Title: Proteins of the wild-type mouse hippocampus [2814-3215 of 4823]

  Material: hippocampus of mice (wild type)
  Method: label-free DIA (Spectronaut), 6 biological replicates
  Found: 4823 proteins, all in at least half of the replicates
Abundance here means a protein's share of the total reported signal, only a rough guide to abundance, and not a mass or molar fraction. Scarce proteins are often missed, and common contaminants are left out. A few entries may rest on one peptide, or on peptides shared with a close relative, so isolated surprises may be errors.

  SCY1-like protein 2 (Scyl2)  15 ppm
  Fractalkine (Cx3cl1)  15 ppm
  N-acylethanolamine-hydrolyzing acid amidase (Naaa)  15 ppm
  Tyrosine-protein kinase CSK (Csk)  15 ppm
  Apoptosis-stimulating of p53 protein 1 (Ppp1r13b)  15 ppm
  C2 calcium-dependent domain-containing protein 4C (C2cd4c)  15 ppm
  Plexin-A2 (Plxna2)  15 ppm
  bMERB domain-containing protein 1 (Bmerb1)  15 ppm
  XK-related protein 4 (Xkr4)  15 ppm
  Cold-inducible RNA-binding protein (Cirbp)  15 ppm
  Queuosine 5'-phosphate N-glycosylase/hydrolase (QNG1)  15 ppm
  COMM domain-containing protein 2 (Commd2)  15 ppm
  Myosin-11 (Myh11)  15 ppm
  BMP/retinoic acid-inducible neural-specific protein 1 (Brinp1)  15 ppm
  Disintegrin and metalloproteinase domain-containing protein 22 (Adam22)  15 ppm
  Mapk-regulated corepressor-interacting protein 1 (Mcrip1)  14 ppm
  Mitochondrial Rho GTPase 2 (Rhot2)  14 ppm
  Vitamin K epoxide reductase complex subunit 1-like protein 1 (Vkorc1l1)  14 ppm
  Cell cycle control protein 50A (Tmem30a)  14 ppm
  GTP-binding protein 1 (Gtpbp1)  14 ppm
  Copper homeostasis protein cutC homolog (Cutc)  14 ppm
  Trafficking protein particle complex subunit 12 (Trappc12)  14 ppm
  Signal recognition particle 9 kDa protein (Srp9)  14 ppm
  Serine/arginine repetitive matrix protein 1 (Srrm1)  14 ppm
  Antithrombin-III (Serpinc1)  14 ppm
  Teneurin-3 (Tenm3)  14 ppm
  BLOC-1-related complex subunit 7 (Borcs7)  14 ppm
  Tryptophan 5-hydroxylase 2 (Tph2)  14 ppm
  Voltage-dependent calcium channel subunit alpha-2/delta-1 (Cacna2d1)  14 ppm
  Large ribosomal subunit protein bL28m (Mrpl28)  14 ppm
  Muscleblind-like protein 2 (Mbnl2)  14 ppm
  NmrA-like family domain-containing protein 1 (Nmral1)  14 ppm
  Sarcolemmal membrane-associated protein (Slmap)  14 ppm
  Cleavage and polyadenylation specificity factor subunit 7 (Cpsf7)  14 ppm
  Phosphatidylinositol 4,5-bisphosphate 5-phosphatase A (Inpp5j)  14 ppm
  Protein FAM151B (Fam151b)  14 ppm
  AP-3 complex subunit beta-1 (Ap3b1)  14 ppm
  Glutathione S-transferase theta-1 (Gstt1)  14 ppm
  Calcium-regulated heat stable protein 1 (Carhsp1)  14 ppm
  Myosin regulatory light polypeptide 9 (Myl9)  14 ppm
  Cysteine--tRNA ligase, cytoplasmic (Cars1)  14 ppm
  Guanine nucleotide-binding protein subunit beta-4 (Gnb4)  14 ppm
  4-trimethylaminobutyraldehyde dehydrogenase (Aldh9a1)  14 ppm
  UDP-N-acetylhexosamine pyrophosphorylase-like protein 1 (Uap1l1)  14 ppm
  Kynurenine--oxoglutarate transaminase 1 (Kyat1)  14 ppm
  C2 domain-containing protein 5 (C2cd5)  14 ppm
  RNA guanine-N7 methyltransferase activating subunit (Ramac)  14 ppm
  Procathepsin L (Ctsl)  14 ppm
  Protein MTSS 2 (Mtss2)  14 ppm
  Kinesin-like protein KIF15 (Kif15)  14 ppm
  Ras-related protein Rab-9A (Rab9a)  14 ppm
  Protein dpy-30 homolog (Dpy30)  14 ppm
  CTP synthase 2 (Ctps2)  14 ppm
  Protein LZIC (Lzic)  14 ppm
  Hepatoma-derived growth factor-related protein 2 (Hdgfl2)  14 ppm
  Tetratricopeptide repeat protein 38 (Ttc38)  14 ppm
  Peroxiredoxin-4 (Prdx4)  14 ppm
  Stromal interaction molecule 1 (Stim1)  14 ppm
  Nck-associated protein 1 (Nckap1)  14 ppm
  Ribosomal protein S6 kinase alpha-5 (Rps6ka5)  14 ppm
  Probable E3 ubiquitin-protein ligase HERC4 (Herc4)  14 ppm
  Methanethiol oxidase (Selenbp1)  14 ppm
  Protein FAM81A (Fam81a)  14 ppm
  5'-nucleotidase (Nt5e)  14 ppm
  Chitinase domain-containing protein 1 (Chid1)  14 ppm
  RILP-like protein 1 (Rilpl1)  14 ppm
  Ciliary neurotrophic factor receptor subunit alpha (Cntfr)  14 ppm
  Protein C19orf12 homolog (Q8WUR0)  14 ppm
  Catechol O-methyltransferase domain-containing protein 1 (Comtd1)  14 ppm
  CCR4-NOT transcription complex subunit 9 (Cnot9)  14 ppm
  APC membrane recruitment protein 2 (Amer2)  14 ppm
  Receptor-type tyrosine-protein phosphatase epsilon (Ptpre)  14 ppm
  Ubiquitin-conjugating enzyme E2 E1 (Ube2e1/Ube2e3/Ube2e2)  14 ppm
  1,4-alpha-glucan-branching enzyme (Gbe1)  14 ppm
  Nicastrin (Ncstn)  14 ppm
  Transmembrane protein 121B (Tmem121b)  14 ppm
  Peroxisomal membrane protein PEX14 (Pex14)  14 ppm
  Cadherin-11 (Cdh11)  14 ppm
  Calcipressin-1 (Rcan1)  14 ppm
  Arginine-hydroxylase NDUFAF5, mitochondrial (Ndufaf5)  14 ppm
  Phosphopentomutase (Pgm2)  14 ppm
  NADH dehydrogenase [ubiquinone] 1 alpha subcomplex subunit 3 (Ndufa3)  14 ppm
  Serine/threonine-protein kinase TBK1 (Tbk1)  14 ppm
  Integrin beta-8 (Itgb8)  13 ppm
  Actin-histidine N-methyltransferase (Setd3)  13 ppm
  ADP-ribose pyrophosphatase, mitochondrial (Nudt9)  13 ppm
  Glycine cleavage system H protein, mitochondrial (Gcsh)  13 ppm
  Adenylate cyclase type 1 (Adcy1)  13 ppm
  Adrenodoxin, mitochondrial (Fdx1)  13 ppm
  Electroneutral sodium bicarbonate exchanger 1 (Slc4a8)  13 ppm
  Armadillo repeat-containing X-linked protein 3 (Armcx3)  13 ppm
  Translocon-associated protein subunit delta (Ssr4)  13 ppm
  Inverted formin-2 (Inf2)  13 ppm
  Synaptotagmin-7 (Syt7)  13 ppm
  Receptor-type tyrosine-protein phosphatase F (Ptprf)  13 ppm
  Neuroligin 4-like (Nlgn4l)  13 ppm
  Glycerophosphocholine phosphodiesterase GPCPD1 (Gpcpd1)  13 ppm
  Trafficking protein particle complex subunit 2 (Trappc2)  13 ppm
  SWI/SNF-related matrix-associated actin-dependent regulator of chromatin subfamily E member 1 (Smarce1)  13 ppm
  Vacuolar protein sorting-associated protein 16 homolog (Vps16)  13 ppm
  Metastasis-associated protein MTA2 (Mta2)  13 ppm
  Transforming acidic coiled-coil-containing protein 1 (Tacc1)  13 ppm
  Microtubule-associated protein tau (Mapt)  13 ppm
  C-type lectin domain family 2 member L (Clec2l)  13 ppm
  Dr1-associated corepressor (Drap1)  13 ppm
  MAP kinase-activated protein kinase 2 (Mapkapk2)  13 ppm, seen in 4 of 6
  Oxidoreductase NAD-binding domain-containing protein 1 (Oxnad1)  13 ppm
  Contactin-3 (Cntn3)  13 ppm
  Zinc finger E-box-binding homeobox 2 (Zeb2)  13 ppm
  3',5'-cyclic-AMP phosphodiesterase 4D (Pde4d)  13 ppm
  Rho GTPase-activating protein 5 (Arhgap5)  13 ppm
  Dendrin (Ddn)  13 ppm
  Formin-2 (Fmn2)  13 ppm
  6-pyruvoyl tetrahydrobiopterin synthase (Pts)  13 ppm
  Solute carrier family 15 member 2 (Slc15a2)  13 ppm
  Protoporphyrinogen oxidase (Ppox)  13 ppm
  RalA-binding protein 1 (Ralbp1)  13 ppm
  Tetratricopeptide repeat protein 9B (Ttc9b)  13 ppm
  Pro-neuropeptide Y (Npy)  13 ppm
  Syntaxin-17 (Stx17)  13 ppm
  Mevalonate kinase (Mvk)  13 ppm
  Mitochondrial intermediate peptidase (Mipep)  13 ppm
  Disco-interacting protein 2 homolog B (Dip2b)  13 ppm
  ATP-dependent zinc metalloprotease YME1L1 (Yme1l1)  13 ppm
  RNA-binding protein 8A (Rbm8a)  13 ppm
  Melanoma-associated antigen D1 (Maged1)  13 ppm
  Ras-related protein Rab-24 (Rab24)  13 ppm
  Tumor protein D52 (Tpd52)  13 ppm
  Nuclear pore complex protein Nup98-Nup96 (Nup98)  13 ppm
  Small COPII coat GTPase SAR1A (Sar1a)  13 ppm
  Craniofacial development protein 1 (Cfdp1)  13 ppm
  Large ribosomal subunit protein bL9m (Mrpl9)  13 ppm
  LRP chaperone MESD (Mesd)  13 ppm
  Oxysterol-binding protein-related protein 8 (Osbpl8)  13 ppm
  Fibronectin type III and SPRY domain-containing protein 1 (Fsd1)  13 ppm
  Cell division cycle protein 16 homolog (Cdc16)  13 ppm
  Programmed cell death 6-interacting protein (Pdcd6ip)  13 ppm
  Centromere-associated protein E (Cenpe)  13 ppm
  Nuclear pore complex protein Nup54 (Nup54)  13 ppm
  COP9 signalosome complex subunit 7b (Cops7b)  13 ppm
  Mitochondrial peptide methionine sulfoxide reductase (Msra)  13 ppm
  KH domain-containing RNA-binding protein QKI (Qki)  13 ppm
  EH domain-binding protein 1 (Ehbp1)  13 ppm
  P2Y purinoceptor 12 (P2ry12)  13 ppm
  Cytochrome c oxidase assembly factor 6 homolog (Coa6)  13 ppm
  Sodium- and chloride-dependent glycine transporter 1 (Slc6a9)  13 ppm
  Fructose-bisphosphate aldolase B (Aldob)  13 ppm
  5'-3' exoribonuclease 2 (Xrn2)  13 ppm
  Rabenosyn-5 (Rbsn)  13 ppm
  UTP--glucose-1-phosphate uridylyltransferase (Ugp2)  13 ppm
  Receptor expression-enhancing protein 2 (Reep2)  13 ppm
  Regulation of nuclear pre-mRNA domain-containing protein 1A (Rprd1a)  13 ppm
  Actin-related protein 2/3 complex subunit 1B (Arpc1b)  13 ppm
  Riboflavin kinase (Rfk)  13 ppm
  Plastin-1 (Pls1)  13 ppm
  Required for meiotic nuclear division protein 1 homolog (Rmnd1)  12 ppm
  Phosphorylase b kinase regulatory subunit alpha, skeletal muscle isoform (Phka1)  12 ppm
  SH3 and multiple ankyrin repeat domains protein 3 (Shank3)  12 ppm
  Ras-related protein Rab-33A (Rab33a)  12 ppm
  FACT complex subunit SPT16 (Supt16h)  12 ppm
  WASH complex subunit 3 (Washc3)  12 ppm
  Ceruloplasmin (Cp)  12 ppm
  Syntaxin-16 (Stx16)  12 ppm
  Protein shisa-6 (Shisa6)  12 ppm
  CDGSH iron-sulfur domain-containing protein 2 (Cisd2)  12 ppm
  MAP/microtubule affinity-regulating kinase 4 (Mark4)  12 ppm
  SHC-transforming protein 3 (Shc3)  12 ppm
  Endoplasmic reticulum membrane protein complex subunit 7 (Emc7)  12 ppm
  Coiled-coil domain-containing protein 136 (Ccdc136)  12 ppm
  Iron-sulfur cluster co-chaperone protein HscB (Hscb)  12 ppm
  Chromobox protein homolog 5 (Cbx5)  12 ppm
  Tumor protein p53-inducible protein 11 (Trp53i11)  12 ppm
  Dephospho-CoA kinase domain-containing protein (Dcakd)  12 ppm
  Dehydrogenase/reductase SDR family member 7 (Dhrs7)  12 ppm
  Immunoglobulin heavy constant gamma 2B (Ighg2b)  12 ppm
  Thymidylate kinase (Dtymk)  12 ppm
  Adenylate cyclase type 8 (Adcy8)  12 ppm
  Protein TMED8 (Tmed8)  12 ppm
  Rap1 GTPase-GDP dissociation stimulator 1 (Rap1gds1)  12 ppm
  SNF-related serine/threonine-protein kinase (Snrk)  12 ppm
  Relaxin-3 (Rln3)  12 ppm
  RWD domain-containing protein 1 (Rwdd1)  12 ppm
  Splicing regulator ARVCF (Arvcf)  12 ppm
  Large ribosomal subunit protein mL65 (Mrps30)  12 ppm
  TBC1 domain family member 5 (Tbc1d5)  12 ppm
  Laminin subunit alpha-2 (Lama2)  12 ppm
  Guanylate cyclase soluble subunit alpha-1 (Gucy1a1)  12 ppm
  Mitogen-activated protein kinase kinase kinase kinase 3 (Map4k3)  12 ppm
  Transmembrane protein 9B (Tmem9b)  12 ppm
  CKLF-like MARVEL transmembrane domain-containing protein 4 (Cmtm4)  12 ppm
  Ubiquitin carboxyl-terminal hydrolase 8 (Usp8)  12 ppm
  Protein FAM98A (Fam98a)  12 ppm
  Phosphatidate cytidylyltransferase, mitochondrial (Tamm41)  12 ppm
  RAB7A-interacting MON1-CCZ1 complex subunit 1 (Rimoc1)  12 ppm
  Proline-rich AKT1 substrate 1 (Akt1s1)  12 ppm
  Rho guanine nucleotide exchange factor 17 (Arhgef17)  12 ppm
  Laminin subunit alpha-1 (Lama1)  12 ppm
  Nuclear pore complex protein Nup214 (Nup214)  12 ppm
  Serine/threonine-protein kinase PAK 5 (Pak5)  12 ppm
  Endoplasmic reticulum metallopeptidase 1 (Ermp1)  12 ppm
  Transcription and mRNA export factor ENY2 (Eny2)  12 ppm
  Purkinje cell protein 4-like protein 1 (Pcp4l1)  12 ppm
  Importin subunit alpha-5 (Kpna1)  12 ppm
  Cytokine-like nuclear factor N-PAC (Glyr1)  12 ppm
  F-box/LRR-repeat protein 15 (Fbxl15)  12 ppm
  Translation initiation factor eIF2B subunit delta (Eif2b4)  12 ppm
  Glomulin (Glmn)  12 ppm
  Arginyl-tRNA--protein transferase 1 (Ate1)  12 ppm
  Protein ELFN1 (Elfn1)  12 ppm
  Large ribosomal subunit protein eL43 (Rpl37a)  12 ppm
  Plakophilin-2 (Pkp2)  12 ppm
  Complement C1q subcomponent subunit A (C1qa)  12 ppm
  Splicing factor 45 (Rbm17)  12 ppm
  Transmembrane protein 163 (Tmem163)  12 ppm
  Ran-binding protein 9 (Ranbp9)  12 ppm
  VPS10 domain-containing receptor SorCS3 (Sorcs3)  12 ppm
  Vam6/Vps39-like protein (Vps39)  12 ppm
  Bifunctional 3'-phosphoadenosine 5'-phosphosulfate synthase 2 (Papss2)  12 ppm
  Leucine-zipper-like transcriptional regulator 1 (Lztr1)  12 ppm
  Hamartin (Tsc1)  12 ppm
  Mannosyl-oligosaccharide glucosidase (Mogs)  12 ppm
  Serine/threonine-protein kinase TAO2 (Taok2)  12 ppm
  Erbin (Erbin)  12 ppm
  Bone morphogenetic protein receptor type-2 (Bmpr2)  12 ppm
  Alpha-tocopherol transfer protein-like (Ttpal)  12 ppm
  Glia-derived nexin (Serpine2)  12 ppm
  Coiled-coil domain-containing protein 124 (Ccdc124)  12 ppm
  Methylosome subunit pICln (Clns1a)  12 ppm
  RNA cytosine C(5)-methyltransferase NSUN2 (Nsun2)  12 ppm
  Phosphatidate cytidylyltransferase 2 (Cds2)  12 ppm
  Protein S100-A16 (S100a16)  12 ppm
  Probable arginine--tRNA ligase, mitochondrial (Rars2)  12 ppm
  Centrin-2 (Cetn2)  12 ppm
  Large ribosomal subunit protein eL29 (Rpl29)  12 ppm
  Somatotropin (Gh1)  12 ppm, seen in 4 of 6
  Small ribosomal subunit protein uS9m (Mrps9)  12 ppm
  Acyl-coenzyme A thioesterase 2, mitochondrial (Acot2)  12 ppm
  Rho guanine nucleotide exchange factor TIAM2 (Tiam2)  12 ppm
  Protein cornichon homolog 2 (Cnih2)  12 ppm
  BLOC-1-related complex subunit 5 (Borcs5)  12 ppm
  Methylmalonyl-CoA epimerase, mitochondrial (Mcee)  12 ppm
  Disabled homolog 1 (Dab1)  12 ppm
  Guided entry of tail-anchored proteins factor 1 (Get1)  12 ppm
  Tetratricopeptide repeat protein 23-like (Ttc23l)  12 ppm
  Proton-coupled zinc antiporter SLC30A1 (Slc30a1)  12 ppm
  cAMP-dependent protein kinase catalytic subunit alpha (Prkaca)  12 ppm
  ATP-binding cassette sub-family F member 1 (Abcf1)  12 ppm
  Cell adhesion molecule 1 (Cadm1)  12 ppm
  Protein SCO1 homolog, mitochondrial (Sco1)  12 ppm
  Structural maintenance of chromosomes protein 3 (Smc3)  12 ppm
  Gamma-aminobutyric acid type B receptor subunit 1 (Gabbr1)  12 ppm
  Large ribosomal subunit protein mL38 (Mrpl38)  11 ppm
  SWI/SNF-related matrix-associated actin-dependent regulator of chromatin subfamily D member 1 (Smarcd1)  11 ppm
  Microtubule-associated serine/threonine-protein kinase 3 (Mast3)  11 ppm
  Roundabout homolog 2 (Robo2)  11 ppm
  Neutral amino acid transporter A (Slc1a4)  11 ppm
  Leucine-rich repeat protein SHOC-2 (Shoc2)  11 ppm
  Synaptosomal-associated protein 23 (Snap23)  11 ppm
  NAD(P) transhydrogenase, mitochondrial (Nnt)  11 ppm
  LETM1 domain-containing protein 1 (Letmd1)  11 ppm
  Serine/threonine-protein kinase Nek7 (Nek7)  11 ppm
  F-box only protein 21 (Fbxo21)  11 ppm
  Ubiquitin carboxyl-terminal hydrolase 46 (Usp46)  11 ppm
  Methionine--tRNA ligase, mitochondrial (Mars2)  11 ppm
  STE20-related kinase adapter protein alpha (Strada)  11 ppm
  Serine/threonine-protein phosphatase 6 regulatory ankyrin repeat subunit A (Ankrd28)  11 ppm
  Probable proline--tRNA ligase, mitochondrial (Pars2)  11 ppm
  ATP-binding cassette sub-family B member 10, mitochondrial (Abcb10)  11 ppm
  Protein LSM12 (Lsm12)  11 ppm
  Echinoderm microtubule-associated protein-like 2 (Eml2)  11 ppm
  Transmembrane and coiled-coil domains protein 1 (Tmcc1)  11 ppm
  Osteoclast-stimulating factor 1 (Ostf1)  11 ppm
  Integrator complex subunit 6-like (Ints6l)  11 ppm
  Dedicator of cytokinesis protein 7 (Dock7)  11 ppm
  Protein spire homolog 1 (Spire1)  11 ppm
  Guanine nucleotide-binding protein G(s) subunit alpha isoforms short (Gnas)  11 ppm
  Isopentenyl-diphosphate Delta-isomerase 1 (Idi1)  11 ppm
  E3 ubiquitin-protein ligase UBR1 (Ubr1)  11 ppm
  Serine/arginine-rich splicing factor 4 (Srsf4)  11 ppm
  Mitochondrial import inner membrane translocase subunit TIM16 (Pam16)  11 ppm
  START domain-containing protein 10 (Stard10)  11 ppm
  U5 small nuclear ribonucleoprotein 40 kDa protein (Snrnp40)  11 ppm
  Cap-specific mRNA (nucleoside-2'-O-)-methyltransferase 1 (Cmtr1)  11 ppm
  Carnitine O-palmitoyltransferase 1, liver isoform (Cpt1a)  11 ppm
  Dolichyl-diphosphooligosaccharide--protein glycosyltransferase subunit TUSC3 (Tusc3)  11 ppm
  Nicotinate phosphoribosyltransferase (Naprt)  11 ppm
  SURP and G-patch domain-containing protein 2 (Sugp2)  11 ppm
  Peroxisomal N(1)-acetyl-spermine/spermidine oxidase (Paox)  11 ppm
  Adenylate cyclase type 2 (Adcy2)  11 ppm
  Actin-like protein 6B (Actl6b)  11 ppm
  Phosphofurin acidic cluster sorting protein 2 (Pacs2)  11 ppm
  c-Myc-binding protein (Mycbp)  11 ppm
  Trophoblast glycoprotein (Tpbg)  11 ppm
  MICOS complex subunit Mic27 (Apool)  11 ppm
  ATP-dependent (S)-NAD(P)H-hydrate dehydratase (Naxd)  11 ppm
  Ragulator complex protein LAMTOR4 (Lamtor4)  11 ppm
  Dynactin subunit 6 (Dctn6)  11 ppm
  Heat shock protein beta-1 (Hspb1)  11 ppm
  Alpha/beta hydrolase domain-containing protein 17B (Abhd17b)  11 ppm
  Gamma-aminobutyric acid receptor subunit alpha-2 (Gabra2)  11 ppm
  Thioredoxin domain-containing protein 9 (Txndc9)  11 ppm
  Tyrosine-protein phosphatase non-receptor type 11 (Ptpn11)  11 ppm
  Kinesin light chain 4 (Klc4)  11 ppm
  Ran-binding protein 6 (Ranbp6)  11 ppm
  Calsyntenin-3 (Clstn3)  11 ppm
  Prenylcysteine oxidase 1-like (Pcyox1l)  11 ppm
  Misshapen-like kinase 1 (Mink1)  11 ppm
  Regulator of G-protein signaling 10 (Rgs10)  11 ppm
  Serine protease inhibitor A3K (Serpina3k)  11 ppm
  Acyl-CoA:lysophosphatidylglycerol acyltransferase 1 (Lpgat1)  11 ppm
  D-ribitol-5-phosphate cytidylyltransferase (Crppa)  11 ppm
  Fanconi-associated nuclease 1 (Fan1)  11 ppm
  COMM domain-containing protein 6 (Commd6)  11 ppm
  Gamma-tubulin complex component 3 (Tubgcp3)  11 ppm
  Heterogeneous nuclear ribonucleoproteins C1/C2 (Hnrnpc)  11 ppm
  Exportin-T (Xpot)  11 ppm
  Small ribosomal subunit protein eS27 (Rps27)  11 ppm
  Ribosomal protein eL22-like 1 (Rpl22l1)  11 ppm
  Cytosolic purine 5'-nucleotidase (Nt5c2)  11 ppm
  Importin subunit alpha-3 (Kpna4)  11 ppm
  E3 ubiquitin-protein ligase RNF216 (Rnf216)  11 ppm, seen in 5 of 6
  HCLS1-associated protein X-1 (Hax1)  11 ppm
  DmX-like protein 1 (Dmxl1)  11 ppm
  2-amino-3-ketobutyrate coenzyme A ligase, mitochondrial (Gcat)  11 ppm
  Multivesicular body subunit 12B (Mvb12b)  11 ppm
  Contactin-associated protein-like 4 (Cntnap4)  11 ppm
  Denticleless protein homolog (Dtl)  11 ppm
  Protein phosphatase 1 regulatory subunit 1B (Ppp1r1b)  11 ppm
  Bromodomain and WD repeat-containing protein 3 (Brwd3/Phip)  11 ppm
  Protein canopy homolog 3 (Cnpy3)  11 ppm
  Sphingomyelin phosphodiesterase (Smpd1)  11 ppm
  DNA-directed RNA polymerases I, II, and III subunit RPABC3 (Polr2h)  11 ppm
  Zinc finger ZZ-type and EF-hand domain-containing protein 1 (Zzef1)  11 ppm
  ADP-ribosylhydrolase ARH3 (Adprs)  11 ppm
  TP53-regulated inhibitor of apoptosis 1 (Triap1)  11 ppm
  Tetratricopeptide repeat protein 19, mitochondrial (Ttc19)  11 ppm
  Vesicle-associated membrane protein 3 (Vamp3)  11 ppm
  Glutamate receptor 4 (Gria4)  11 ppm
  DCN1-like protein 2 (Dcun1d2)  11 ppm
  Vacuolar protein sorting-associated protein 26C (Vps26c)  11 ppm
  CAP-Gly domain-containing linker protein 3 (Clip3)  11 ppm
  Rab GTPase-activating protein 1 (Rabgap1)  11 ppm
  CCHC-type zinc finger nucleic acid binding protein (Cnbp)  11 ppm
  E3 ubiquitin-protein ligase RNF126 (Rnf126)  11 ppm
  Hydroxymethylglutaryl-CoA synthase, mitochondrial (Hmgcs2)  11 ppm
  Plexin-D1 (Plxnd1)  11 ppm
  Pumilio homolog 1 (Pum1)  10 ppm
  Dolichyl-diphosphooligosaccharide--protein glycosyltransferase subunit TMEM258 (Tmem258)  10 ppm
  MOB kinase activator 2 (Mob2)  10 ppm
  Transcriptional regulator ATRX (Atrx)  10 ppm
  SNW domain-containing protein 1 (Snw1)  10 ppm
  Opioid growth factor receptor (Ogfr)  10 ppm
  F-box/LRR-repeat protein 20 (Fbxl20)  10 ppm
  Protein FAM91A1 (Fam91a1)  10 ppm
  Bcl-2-like protein 2 (Bcl2l2)  10 ppm
  Serine/threonine-protein phosphatase 4 catalytic subunit (Ppp4c)  10 ppm
  DNA topoisomerase 2-beta (Top2b)  10 ppm
  Peptide-N(4)-(N-acetyl-beta-glucosaminyl)asparagine amidase (Ngly1)  10 ppm
  Pericentrin (Pcnt)  10 ppm
  Amyloid-beta A4 precursor protein-binding family A member 1 (Apba1)  10 ppm
  Reticulon-4 receptor-like 2 (Rtn4rl2)  10 ppm
  Ras-specific guanine nucleotide-releasing factor 2 (Rasgrf2)  10 ppm
  ERO1-like protein alpha (Ero1a)  10 ppm
  AP-1 complex subunit sigma-2 (Ap1s2)  10 ppm
  Cold shock domain-containing protein C2 (Csdc2)  10 ppm
  AN1-type zinc finger protein 2B (Zfand2b)  10 ppm
  Vesicular glutamate transporter 2 (Slc17a6)  10 ppm
  Arsenite methyltransferase (As3mt)  10 ppm
  Large neutral amino acids transporter small subunit 2 (Slc7a8)  10 ppm
  Glutamate receptor ionotropic, kainate 2 (Grik2)  10 ppm
  Peroxisomal biogenesis factor 19 (Pex19)  10 ppm
  Cysteine protease ATG4B (Atg4b)  10 ppm
  Coiled-coil domain-containing protein 43 (Ccdc43)  10 ppm
  Slit homolog 1 protein (Slit1)  10 ppm
  U4/U6 small nuclear ribonucleoprotein Prp4 (Prpf4)  10 ppm
  GRIP and coiled-coil domain-containing protein 2 (Gcc2)  10 ppm
  Ig gamma-1 chain C region secreted form (Ighg1)  10 ppm
  Casein kinase I isoform gamma-3 (Csnk1g3)  10 ppm
  Ubiquitin-protein ligase E3B (Ube3b)  10 ppm
  Peptidyl-tRNA hydrolase 2, mitochondrial (Ptrh2)  10 ppm
  Methylmalonic aciduria type A homolog, mitochondrial (Mmaa)  10 ppm
  Long-chain-fatty-acid--CoA ligase 4 (Acsl4)  10 ppm
  Glutamate carboxypeptidase 2 (Folh1)  10 ppm
  Disks large-associated protein 1 (Dlgap1)  10 ppm
  Versican core protein (Vcan)  10 ppm
  Exocyst complex component 6 (Exoc6)  10 ppm
  Ubiquitin-conjugating enzyme E2 Q1 (Ube2q1/Ube2q2)  10 ppm
  Arylsulfatase B (Arsb)  10 ppm
  Cadherin-10 (Cdh10)  10 ppm
  Eukaryotic translation elongation factor 1 epsilon-1 (Eef1e1)  10 ppm
  Very-long-chain (3R)-3-hydroxyacyl-CoA dehydratase 2 (Hacd2)  10 ppm
  MAP7 domain-containing protein 2 (Map7d2)  10 ppm
  Heterogeneous nuclear ribonucleoprotein K (Hnrnpk)  10 ppm
  Serine/arginine-rich splicing factor 1 (Srsf1)  10 ppm
  Acidic fibroblast growth factor intracellular-binding protein (Fibp)  9.9 ppm
  Signal transducer and activator of transcription 3 (Stat3)  9.9 ppm
  TBC1 domain family member 8B (Tbc1d8b)  9.9 ppm
  AMP deaminase 2 (Ampd2)  9.9 ppm
  Netrin receptor UNC5C (Unc5c)  9.9 ppm
  Sorting nexin-17 (Snx17)  9.8 ppm
  Tyrosine--tRNA ligase, mitochondrial (Yars2)  9.8 ppm
  Tumor necrosis factor receptor superfamily member 21 (Tnfrsf21)  9.8 ppm